## Fut2, Galactoside alpha-(1,2)-fucosyltransferase 2 in Mus musculus [Q9JL27]

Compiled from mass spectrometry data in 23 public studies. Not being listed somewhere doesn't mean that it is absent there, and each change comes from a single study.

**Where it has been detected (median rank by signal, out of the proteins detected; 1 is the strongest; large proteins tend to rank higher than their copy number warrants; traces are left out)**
* proximal colon; #850 of 5900 (1 study)
* colon epithelium (Mus musculus with Citrobacter rodentium); #1200 of 6300 (1 study)
* colon epithelial cells; #1300 of 5800 (4 studies, 680 to 2100)
* intestinal epithelial cells; #1600 of 7300 (1 study)
* colon (Mus musculus with Citrobacter rodentium); #1400 of 4700 (1 study)
* colon; #1700 of 5700 (6 studies, 1400 to 2000)
* large intestine; #2000 of 7300 (1 study)
* cecal submucosal edema; #1100 of 2100 (1 study)
* distal colon; #1900 of 6000 (1 study)
* gastric epithelial cells; #1800 of 4400 (1 study)
* intestinal crypts; #2100 of 4100 (1 study)
* cecum; #2400 of 4200 (1 study)
* stomach; #4000 of 7700 (3 studies, 3400 to 5800)

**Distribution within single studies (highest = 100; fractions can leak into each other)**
* large intestine 100, stomach 38

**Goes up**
* EpCAM+ colonic epithelial cells sorted from distal colon of C57BL/6 mice; wild-type C. rodentium-attached cells (6 dpi) vs uninfected: 3.8-fold (n=3)
* EpCAM+ colonic epithelial cells sorted from distal colon of C57BL/6 mice; CRM12 C. rodentium-attached cells (6 dpi) vs uninfected: 3.3-fold (n=3)
* intestinal epithelial cells isolated from the colon of mice; wild-type Citrobacter rodentium infection vs uninfected: 1.8-fold (n=2)

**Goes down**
* cecum of adult female C57BL/6J mice; germ-free vs conventional microbiota: 4.3-fold (n=7)

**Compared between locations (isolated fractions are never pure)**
* Mus musculus; distal vs proximal colon epithelium: 5.6-fold lower (n=4)